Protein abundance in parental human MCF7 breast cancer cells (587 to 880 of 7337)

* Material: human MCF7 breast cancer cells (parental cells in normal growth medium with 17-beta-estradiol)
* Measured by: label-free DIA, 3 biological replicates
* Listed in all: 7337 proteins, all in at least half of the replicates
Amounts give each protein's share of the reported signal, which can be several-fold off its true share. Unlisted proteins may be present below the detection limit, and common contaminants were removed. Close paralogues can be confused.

rank,gene_name,protein_id,protein,amount (ppm)
587,RAC1,P63000,Ras-related C3 botulinum toxin substrate 1,300
588,COX5A,P20674,"Cytochrome c oxidase subunit 5A, mitochondrial",300
589,NIPSNAP1,Q9BPW8,Protein NipSnap homolog 1,300
590,IPO7,O95373,Importin-7,300
591,SNRPA1,P09661,U2 small nuclear ribonucleoprotein A',300
592,SNU13,P55769,NHP2-like protein 1,300
593,RBM3,P98179,RNA-binding protein 3,300
594,ADK,P55263,Adenosine kinase,290
595,RAB5C,P51148,Ras-related protein Rab-5C,290
596,NUDC,Q9Y266,Nuclear migration protein nudC,290
597,GYG1,P46976,Glycogenin-1,290
598,TPD52L1,Q16890,Tumor protein D53,290
599,COPZ1,P61923,Coatomer subunit zeta-1,290
600,LASP1,Q14847,LIM and SH3 domain protein 1,290
601,DDX17,Q92841,Probable ATP-dependent RNA helicase DDX17,290
602,GNL1,P36915,Guanine nucleotide-binding protein-like 1,290
603,RBBP4,Q09028,Histone-binding protein RBBP4,290
604,DARS2,Q6PI48,"Aspartate--tRNA ligase, mitochondrial",290
605,SRSF2,Q01130,Serine/arginine-rich splicing factor 2,290
606,RPN2,P04844,Dolichyl-diphosphooligosaccharide--protein glycosyltransferase subunit 2,290
607,PSMC2,P35998,26S proteasome regulatory subunit 7,290
608,PCMT1,P22061,Protein-L-isoaspartate(D-aspartate) O-methyltransferase,290
609,XPO1,O14980,Exportin-1,290
610,MAPK1,P28482,Mitogen-activated protein kinase 1,290
611,SLC25A1,P53007,"Tricarboxylate transport protein, mitochondrial",290
612,VAPB,O95292,Vesicle-associated membrane protein-associated protein B/C,290
613,ACTR3,P61158,Actin-related protein 3,290
614,VCL,P18206,Vinculin,290
615,HSD17B4,P51659,Peroxisomal multifunctional enzyme type 2,280
616,EIF6,P56537,Eukaryotic translation initiation factor 6,280
617,CD47,Q08722,Leukocyte surface antigen CD47,280
618,HPRT1,P00492,Hypoxanthine-guanine phosphoribosyltransferase,280
619,SF3A3,Q12874,Splicing factor 3A subunit 3,280
620,SYNE1,Q8NF91,Nesprin-1,280
621,EIF4E,P06730,Eukaryotic translation initiation factor 4E,280
622,RBM14,Q96PK6,RNA-binding protein 14,280
623,API5,Q9BZZ5,Apoptosis inhibitor 5,280
624,WDR1,O75083,WD repeat-containing protein 1,280
625,EIF3I,Q13347,Eukaryotic translation initiation factor 3 subunit I,280
626,ARPC3,O15145,Actin-related protein 2/3 complex subunit 3,280
627,MCCC2,Q9HCC0,"Methylcrotonoyl-CoA carboxylase beta chain, mitochondrial",280
628,FBL,P22087,rRNA 2'-O-methyltransferase fibrillarin,280
629,AP1G1,O43747,AP-1 complex subunit gamma-1,280
630,MARS1,P56192,"Methionine--tRNA ligase, cytoplasmic",280
631,UBE2L3,P68036,Ubiquitin-conjugating enzyme E2 L3,270
632,U2AF1,Q01081,Splicing factor U2AF 35 kDa subunit,270
633,UFM1,P61960,Ubiquitin-fold modifier 1,270
634,UQCRC2,P22695,"Cytochrome b-c1 complex subunit 2, mitochondrial",270
635,NAA15,Q9BXJ9,"N-alpha-acetyltransferase 15, NatA auxiliary subunit",270
636,RTCB,Q9Y3I0,RNA-splicing ligase RtcB homolog,270
637,IDH1,O75874,Isocitrate dehydrogenase [NADP] cytoplasmic,270
638,TXNDC5,Q8NBS9,Thioredoxin domain-containing protein 5,270
639,PMPCB,O75439,Mitochondrial-processing peptidase subunit beta,270
640,FEN1,P39748,Flap endonuclease 1,270
641,BUB3,O43684,Mitotic checkpoint protein BUB3,260
642,SEPTIN7,Q16181,Septin-7,260
643,FARSA,Q9Y285,Phenylalanine--tRNA ligase alpha subunit,260
644,UFD1,Q92890,Ubiquitin recognition factor in ER-associated degradation protein 1,260
645,ACAA2,P42765,"3-ketoacyl-CoA thiolase, mitochondrial",260
646,PPID,Q08752,Peptidyl-prolyl cis-trans isomerase D,260
647,FKBP3,Q00688,Peptidyl-prolyl cis-trans isomerase FKBP3,260
648,PSMD7,P51665,26S proteasome non-ATPase regulatory subunit 7,260
649,MCM4,P33991,DNA replication licensing factor MCM4,260
650,CALU,O43852,Calumenin,260
651,SRSF6,Q13247,Serine/arginine-rich splicing factor 6,260
652,COPB2,P35606,Coatomer subunit beta',260
653,CLTA,P09496,Clathrin light chain A,260
654,BZW1,Q7L1Q6,eIF5-mimic protein 2,260
655,SNRPA,P09012,U1 small nuclear ribonucleoprotein A,260
656,ECH1,Q13011,"Delta(3,5)-Delta(2,4)-dienoyl-CoA isomerase, mitochondrial",260
657,AARS1,P49588,"Alanine--tRNA ligase, cytoplasmic",260
658,ARPC2,O15144,Actin-related protein 2/3 complex subunit 2,260
659,CMPK1,P30085,UMP-CMP kinase,260
660,ATP2A2,P16615,Sarcoplasmic/endoplasmic reticulum calcium ATPase 2,260
661,APEH,P13798,Acylamino-acid-releasing enzyme,250
662,CTPS1,P17812,CTP synthase 1,250
663,HEXB,P07686,Beta-hexosaminidase subunit beta,250
664,DYNC1H1,Q14204,Cytoplasmic dynein 1 heavy chain 1,250
665,MCM7,P33993,DNA replication licensing factor MCM7,250
666,PRXL2A,Q9BRX8,Peroxiredoxin-like 2A,250
667,EEF1E1,O43324,Eukaryotic translation elongation factor 1 epsilon-1,250
668,ALDH7A1,P49419,Alpha-aminoadipic semialdehyde dehydrogenase,250
669,MYH14,Q7Z406,Myosin-14,250
670,CPSF6,Q16630,Cleavage and polyadenylation specificity factor subunit 6,250
671,TOMM34,Q15785,Mitochondrial import receptor subunit TOM34,250
672,ARF5,P84085,ADP-ribosylation factor 5,250
673,PDHB,P11177,"Pyruvate dehydrogenase E1 component subunit beta, mitochondrial",250
674,TNPO1,Q92973,Transportin-1,250
675,EIF2S2,P20042,Eukaryotic translation initiation factor 2 subunit 2,250
676,CLNS1A,P54105,Methylosome subunit pICln,250
677,EZR,P15311,Ezrin,250
678,PSAP,P07602,Prosaposin,250
679,GPD2,P43304,"Glycerol-3-phosphate dehydrogenase, mitochondrial",250
680,COX7A2,P14406,"Cytochrome c oxidase subunit 7A2, mitochondrial",250
681,FIS1,Q9Y3D6,Mitochondrial fission 1 protein,250
682,GEMIN5,Q8TEQ6,Gem-associated protein 5,250
683,CUTA,O60888,Protein CutA,250
684,MTHFD2,P13995,"Bifunctional methylenetetrahydrofolate dehydrogenase/cyclohydrolase, mitochondrial",250
685,NAPA,P54920,Alpha-soluble NSF attachment protein,250
686,ACTN4,O43707,Alpha-actinin-4,250
687,ACTR2,P61160,Actin-related protein 2,250
688,VAPA,Q9P0L0,Vesicle-associated membrane protein-associated protein A,250
689,BOLA2,Q9H3K6,BolA-like protein 2,250
690,SARNP,P82979,SAP domain-containing ribonucleoprotein,250
691,PDCD6IP,Q8WUM4,Programmed cell death 6-interacting protein,240
692,CAPN1,P07384,Calpain-1 catalytic subunit,240
693,FTSJ3,Q8IY81,pre-rRNA 2'-O-ribose RNA methyltransferase FTSJ3,240
694,MGST1,P10620,Microsomal glutathione S-transferase 1,240
695,DHCR7,Q9UBM7,7-dehydrocholesterol reductase,240
696,DNAJC8,O75937,DnaJ homolog subfamily C member 8,240
697,ITGB1,P05556,Integrin beta-1,240
698,CHLSN,Q9BRJ6,Protein cholesin,240
699,CD9,P21926,CD9 antigen,240
700,ACAT1,P24752,"Acetyl-CoA acetyltransferase, mitochondrial",240
701,CCDC47,Q96A33,PAT complex subunit CCDC47,240
702,NAMPT,P43490,Nicotinamide phosphoribosyltransferase,240
703,EIF3D,O15371,Eukaryotic translation initiation factor 3 subunit D,240
704,SRP54,P61011,Signal recognition particle subunit SRP54,240
705,H1-3,P16402,Histone H1.3,240
706,TUBA1C,Q9BQE3,Tubulin alpha-1C chain,240
707,EPRS1,P07814,Bifunctional glutamate/proline--tRNA ligase,240
708,GSPT1,P15170,Eukaryotic peptide chain release factor GTP-binding subunit ERF3A,240
709,EIF3K,Q9UBQ5,Eukaryotic translation initiation factor 3 subunit K,240
710,GRB2,P62993,Growth factor receptor-bound protein 2,240
711,RNPEP,Q9H4A4,Aminopeptidase B,240
712,ASNS,P08243,Asparagine synthetase [glutamine-hydrolyzing],240
713,RSL1D1,O76021,Ribosomal L1 domain-containing protein 1,240
714,DHX15,O43143,ATP-dependent RNA helicase DHX15,240
715,RPA1,P27694,Replication protein A 70 kDa DNA-binding subunit,240
716,ANXA4,P09525,Annexin A4,240
717,SF3A1,Q15459,Splicing factor 3A subunit 1,230
718,PBDC1,Q9BVG4,Protein PBDC1,230
719,RNPS1,Q15287,RNA-binding protein with serine-rich domain 1,230
720,ARL1,P40616,ADP-ribosylation factor-like protein 1,230
721,RCN1,Q15293,Reticulocalbin-1,230
722,ENSA,O43768,Alpha-endosulfine,230
723,CLTCL1,P53675,Clathrin heavy chain 2,230
724,CTNNA1,P35221,Catenin alpha-1,230
725,DDX39A,O00148,ATP-dependent RNA helicase DDX39A,230
726,RANGAP1,P46060,Ran GTPase-activating protein 1,230
727,ANP32E,Q9BTT0,Acidic leucine-rich nuclear phosphoprotein 32 family member E,230
728,MVD,P53602,Diphosphomevalonate decarboxylase,230
729,LUC7L2,Q9Y383,Putative RNA-binding protein Luc7-like 2,230
730,EIF4G2,P78344,Eukaryotic translation initiation factor 4 gamma 2,230
731,IDH3A,P50213,"Isocitrate dehydrogenase [NAD] subunit alpha, mitochondrial",230
732,TACO1,Q9BSH4,Translational activator of cytochrome c oxidase 1,230
733,SMS,P52788,Spermine synthase,230
734,HADHA,P40939,"Trifunctional enzyme subunit alpha, mitochondrial",230
735,SEC31A,O94979,Protein transport protein Sec31A,230
736,MTA2,O94776,Metastasis-associated protein MTA2,230
737,PTRH2,Q9Y3E5,"Peptidyl-tRNA hydrolase 2, mitochondrial",230
738,DNPEP,Q9ULA0,Aspartyl aminopeptidase,230
739,GGCT,O75223,Gamma-glutamylcyclotransferase,230
740,DDX46,Q7L014,Probable ATP-dependent RNA helicase DDX46,230
741,BZW2,Q9Y6E2,eIF5-mimic protein 1,230
742,CELF1,Q92879,CUGBP Elav-like family member 1,230
743,GATD3,P0DPI2,"Glutamine amidotransferase-like class 1 domain-containing protein 3, mitochondrial",230
744,PSMD9,O00233,26S proteasome non-ATPase regulatory subunit 9,230
745,TSN,Q15631,Translin,220
746,ABRACL,Q9P1F3,Costars family protein ABRACL,220
747,PPM1G,O15355,Protein phosphatase 1G,220
748,FARSB,Q9NSD9,Phenylalanine--tRNA ligase beta subunit,220
749,PSMD12,O00232,26S proteasome non-ATPase regulatory subunit 12,220
750,KYNU,Q16719,Kynureninase,220
751,LSM3,P62310,U6 snRNA-associated Sm-like protein LSm3,220
752,SFN,P31947,14-3-3 protein sigma,220
753,SRSF9,Q13242,Serine/arginine-rich splicing factor 9,220
754,CDK5,Q00535,Cyclin-dependent kinase 5,220
755,UBA2,Q9UBT2,SUMO-activating enzyme subunit 2,220
756,EIF3J,O75822,Eukaryotic translation initiation factor 3 subunit J,220
757,SAR1A,Q9NR31,Small COPII coat GTPase SAR1A,220
758,TSEN54,Q7Z6J9,tRNA-splicing endonuclease subunit Sen54,220
759,GALK1,P51570,Galactokinase,220
760,MAPK3,P27361,Mitogen-activated protein kinase 3,220
761,GFUS,Q13630,GDP-L-fucose synthase,220
762,SEC22B,O75396,Vesicle-trafficking protein SEC22b,220
763,RABIF,P47224,Guanine nucleotide exchange factor MSS4,220
764,PYCARD,Q9ULZ3,Apoptosis-associated speck-like protein containing a CARD,220
765,EIF3E,P60228,Eukaryotic translation initiation factor 3 subunit E,220
766,GFPT1,Q06210,Glutamine--fructose-6-phosphate aminotransferase [isomerizing] 1,220
767,RAB21,Q9UL25,Ras-related protein Rab-21,220
768,PTPN1,P18031,Tyrosine-protein phosphatase non-receptor type 1,220
769,PDHA1,P08559,"Pyruvate dehydrogenase E1 component subunit alpha, somatic form, mitochondrial",220
770,ALDH9A1,P49189,4-trimethylaminobutyraldehyde dehydrogenase,220
771,PGLS,O95336,6-phosphogluconolactonase,220
772,VARS1,P26640,Valine--tRNA ligase,220
773,SDHA,P31040,"Succinate dehydrogenase [ubiquinone] flavoprotein subunit, mitochondrial",220
774,BAG6,P46379,Large proline-rich protein BAG6,220
775,ECI1,P42126,"Enoyl-CoA delta isomerase 1, mitochondrial",220
776,ARPC1B,O15143,Actin-related protein 2/3 complex subunit 1B,220
777,PPME1,Q9Y570,Protein phosphatase methylesterase 1,220
778,TARS1,P26639,"Threonine--tRNA ligase 1, cytoplasmic",220
779,TXNRD1,Q16881,"Thioredoxin reductase 1, cytoplasmic",210
780,HMGN1,P05114,Non-histone chromosomal protein HMG-14,210
781,TRIM25,Q14258,E3 ubiquitin/ISG15 ligase TRIM25,210
782,FAM136A,Q96C01,Protein FAM136A,210
783,STUB1,Q9UNE7,E3 ubiquitin-protein ligase CHIP,210
784,SPCS2,Q15005,Signal peptidase complex subunit 2,210
785,SAP18,O00422,Histone deacetylase complex subunit SAP18,210
786,SPR,P35270,Sepiapterin reductase,210
787,MARCKS,P29966,Myristoylated alanine-rich C-kinase substrate,210
788,NAXE,Q8NCW5,NAD(P)H-hydrate epimerase,210
789,IQGAP1,P46940,Ras GTPase-activating-like protein IQGAP1,210
790,PDCD5,O14737,Programmed cell death protein 5,210
791,NANS,Q9NR45,N-acetylneuraminate-9-phosphate synthase,210
792,NOP58,Q9Y2X3,Nucleolar protein 58,210
793,IPO5,O00410,Importin-5,210
794,KIF5B,P33176,Kinesin-1 heavy chain,210
795,S100A14,Q9HCY8,Protein S100-A14,210
796,NSUN2,Q08J23,RNA cytosine C(5)-methyltransferase NSUN2,210
797,CHCHD3,Q9NX63,MICOS complex subunit MIC19,210
798,SNRNP200,O75643,U5 small nuclear ribonucleoprotein 200 kDa helicase,210
799,AIMP1,Q12904,Aminoacyl tRNA synthase complex-interacting multifunctional protein 1,210
800,CNN2,Q99439,Calponin-2,210
801,ABAT,P80404,"4-aminobutyrate aminotransferase, mitochondrial",210
802,NAA50,Q9GZZ1,N-alpha-acetyltransferase 50,210
803,CDK1,P06493,Cyclin-dependent kinase 1,210
804,RAB18,Q9NP72,Ras-related protein Rab-18,210
805,LARS1,Q9P2J5,"Leucine--tRNA ligase, cytoplasmic",210
806,PFDN2,Q9UHV9,Prefoldin subunit 2,210
807,TFAM,Q00059,"Transcription factor A, mitochondrial",210
808,NUDCD1,Q96RS6,NudC domain-containing protein 1,210
809,SRRM2,Q9UQ35,Serine/arginine repetitive matrix protein 2,210
810,MARCKSL1,P49006,MARCKS-related protein,210
811,GSS,P48637,Glutathione synthetase,210
812,UBE2G2,P60604,Ubiquitin-conjugating enzyme E2 G2,210
813,KPNA6,O60684,Importin subunit alpha-7,210
814,LAMP1,P11279,Lysosome-associated membrane glycoprotein 1,210
815,SYTL1,Q8IYJ3,Synaptotagmin-like protein 1,210
816,BAG3,O95817,BAG family molecular chaperone regulator 3,210
817,GCN1,Q92616,Stalled ribosome sensor GCN1,210
818,GET3,O43681,ATPase GET3,210
819,EIF3H,O15372,Eukaryotic translation initiation factor 3 subunit H,210
820,SNRPC,P09234,U1 small nuclear ribonucleoprotein C,210
821,MAT2B,Q9NZL9,Methionine adenosyltransferase 2 subunit beta,200
822,ACTN1,P12814,Alpha-actinin-1,200
823,ARHGAP1,Q07960,Rho GTPase-activating protein 1,200
824,TOP2A,P11388,DNA topoisomerase 2-alpha,200
825,TARDBP,Q13148,TAR DNA-binding protein 43,200
826,SARS2,Q9NP81,"Serine--tRNA ligase, mitochondrial",200
827,NUP93,Q8N1F7,Nuclear pore complex protein Nup93,200
828,SNX3,O60493,Sorting nexin-3,200
829,SEC61G,P60059,Protein transport protein Sec61 subunit gamma,200
830,PFDN1,O60925,Prefoldin subunit 1,200
831,TRIM33,Q9UPN9,E3 ubiquitin-protein ligase TRIM33,200
832,EIF2A,Q9BY44,Eukaryotic translation initiation factor 2A,200
833,DNAJC7,Q99615,DnaJ homolog subfamily C member 7,200
834,TST,Q16762,Thiosulfate sulfurtransferase,200
835,TK1,P04183,"Thymidine kinase, cytosolic",200
836,EFTUD2,Q15029,116 kDa U5 small nuclear ribonucleoprotein component,200
837,NDUFB9,Q9Y6M9,NADH dehydrogenase [ubiquinone] 1 beta subcomplex subunit 9,200
838,RRM2,P31350,Ribonucleoside-diphosphate reductase subunit M2,200
839,GNB1,P62873,Guanine nucleotide-binding protein G(I)/G(S)/G(T) subunit beta-1,200
840,TATDN1,Q6P1N9,Deoxyribonuclease TATDN1,200
841,RAB10,P61026,Ras-related protein Rab-10,200
842,PQBP1,O60828,Polyglutamine-binding protein 1,200
843,SNX5,Q9Y5X3,Sorting nexin-5,200
844,JPT1,Q9UK76,Jupiter microtubule associated homolog 1,200
845,EDC4,Q6P2E9,Enhancer of mRNA-decapping protein 4,200
846,ATP6V1A,P38606,V-type proton ATPase catalytic subunit A,200
847,CSNK2B,P67870,Casein kinase II subunit beta,200
848,UPF1,Q92900,Regulator of nonsense transcripts 1,200
849,PDXK,O00764,Pyridoxal kinase,200
850,GSPT2,Q8IYD1,Eukaryotic peptide chain release factor GTP-binding subunit ERF3B,200
851,SQSTM1,Q13501,Sequestosome-1,200
852,SSR1,P43307,Translocon-associated protein subunit alpha,200
853,MYDGF,Q969H8,Myeloid-derived growth factor,200
854,PNPT1,Q8TCS8,"Polyribonucleotide nucleotidyltransferase 1, mitochondrial",200
855,FBP2,O00757,"Fructose-1,6-bisphosphatase isozyme 2",200
856,DDX27,Q96GQ7,Probable ATP-dependent RNA helicase DDX27,200
857,RALY,Q9UKM9,RNA-binding protein Raly,200
858,PRKAR1A,P10644,cAMP-dependent protein kinase type I-alpha regulatory subunit,190
859,DENR,O43583,Density-regulated protein,190
860,SNX2,O60749,Sorting nexin-2,190
861,AP2B1,P63010,AP-2 complex subunit beta,190
862,NDUFB11,Q9NX14,"NADH dehydrogenase [ubiquinone] 1 beta subcomplex subunit 11, mitochondrial",190
863,HSPBP1,Q9NZL4,Hsp70-binding protein 1,190
864,UBE2Z,Q9H832,Ubiquitin-conjugating enzyme E2 Z,190
865,PDCD6,O75340,Programmed cell death protein 6,190
866,PWP1,Q13610,Periodic tryptophan protein 1 homolog,190
867,RBM22,Q9NW64,Pre-mRNA-splicing factor RBM22,190
868,SLC25A11,Q02978,Mitochondrial 2-oxoglutarate/malate carrier protein,190
869,PRPF6,O94906,Pre-mRNA-processing factor 6,190
870,TRMT10C,Q7L0Y3,tRNA methyltransferase 10 homolog C,190
871,CLUH,O75153,Clustered mitochondria protein homolog,190
872,GNPNAT1,Q96EK6,Glucosamine 6-phosphate N-acetyltransferase,190
873,ELAC2,Q9BQ52,Zinc phosphodiesterase ELAC protein 2,190
874,IMMT,Q16891,MICOS complex subunit MIC60,190
875,PFDN6,O15212,Prefoldin subunit 6,190
876,DNAAF5,Q86Y56,Dynein axonemal assembly factor 5,190
877,PCBP3,P57721,Poly(rC)-binding protein 3,190
878,HEATR1,Q9H583,HEAT repeat-containing protein 1,190
879,SRP68,Q9UHB9,Signal recognition particle subunit SRP68,190
880,MKI67,P46013,Proliferation marker protein Ki-67,190